== Homo sapiens cDNA, FLJ93299, highly similar to Homo sapiens sterol carrier protein 2 (SCP2), mRNA (B2R761) ==

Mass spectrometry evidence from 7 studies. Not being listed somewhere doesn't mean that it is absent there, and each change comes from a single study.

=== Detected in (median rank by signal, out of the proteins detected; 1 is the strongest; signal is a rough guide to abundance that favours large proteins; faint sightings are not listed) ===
* craniopharyngioma	no. 460 of 5300 (1 study)
* liver microtissues	no. 240 of 1300 (1 study)
* coronary artery smooth muscle cells	no. 480 of 3600 (2 studies, 370 to 600)
* T2 cells	no. 1400 of 4700 (1 study)
* T24 cells	no. 1600 of 5700 (1 study)
* hTERT-BJ-5ta fibroblasts	no. 1000 of 2300 (1 study)